Polar metabolites in blood plasma of mice bearing pancreatic ductal adenocarcinoma

Blood was drawn by cardiac puncture from mice carrying pancreatic ductal adenocarcinomas, and plasma was separated in EDTA tubes. It serves as the circulating reference for tumor interstitial fluid taken from the same animals. Absolute concentrations were measured by HILIC LC-MS in positive ion mode.

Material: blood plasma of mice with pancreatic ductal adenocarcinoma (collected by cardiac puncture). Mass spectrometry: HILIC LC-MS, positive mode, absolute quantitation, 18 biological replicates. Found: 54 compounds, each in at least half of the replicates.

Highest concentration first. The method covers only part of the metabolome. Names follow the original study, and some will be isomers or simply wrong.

Glutamine; Alanine; Leucine; Threonine; Lysine; Valine; Ornithine; Glycine; Isoleucine; Arginine; Methionine; Phenylalanine; Cystine.
Citrulline; Histidine; Asparagine; Proline; Tyrosine; Tryptophan; Betaine; Phosphocreatine; Glycerol 3-phosphate; Choline; Carnitine; Serine; CAR 2:0.
Sarcosine; Hypoxanthine; Glutathione disulfide; Creatinine; Aminoadipic acid; N-Acetylaspartic acid; Hypotaurine; Nicotinamide; Pantothenic acid; Inosine; Methionine sulfoxide; Pipecolic acid; Cytidine.
GABA; gamma-Glutamylalanine; Dimethylarginine; IMP; Kynurenine; Indolelactic acid; Guanidoacetic acid; N-Acetylglutamic acid; Cystathionine; Deoxycytidine; N6-Acetyllysine; Picolinic acid; Carnosine.
S-Adenosylhomocysteine; Biotin.

Glutamine and alanine lead, followed by leucine, threonine, lysine and valine, a typical plasma amino acid pattern. Arginine, cystine and tryptophan are readily measured.